## MEFG1 Elongation factor G-1, mitochondrial in Arabidopsis thaliana

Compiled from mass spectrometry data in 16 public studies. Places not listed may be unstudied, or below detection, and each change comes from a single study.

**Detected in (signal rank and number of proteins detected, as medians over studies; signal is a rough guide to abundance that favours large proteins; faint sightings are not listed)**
- mature pollen | no. 1000 of 3700 (1 study)
- cultured cells | no. 1800 of 5100 (2 studies, 380 to 3200)
- leaf | no. 2400 of 4300 (1 study)
- root | no. 3200 of 7100 (4 studies, 1800 to 5000)
- seedling | no. 2500 of 3800 (3 studies, 2100 to 3500)

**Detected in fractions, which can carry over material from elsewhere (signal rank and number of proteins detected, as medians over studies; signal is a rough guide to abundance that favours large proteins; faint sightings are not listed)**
- cell suspension culture, soluble fraction | no. 400 of 6000 (1 study)

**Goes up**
- leaves of mature rosette of Arabidopsis thaliana | ciaf1-1 mutant vs wild type Col-0 | 1.4x (n=2)
- leaves of 28-day-old Arabidopsis thaliana plants | pNHP1 line vs wild type | 2.1x (n=3)
- leaves of 28-day-old Arabidopsis thaliana plants | pNHP2 line vs wild type | 1.7x (n=3)
- seedlings of Arabidopsis thaliana Col-0 | 150 mM NaCl for 2 days vs untreated, in Col-0 | 4.2x (n=3)

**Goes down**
- Arabidopsis thaliana plants | carbon starvation vs control with carbon, in atg5 knockout | quantified only in atg5 control (n=4)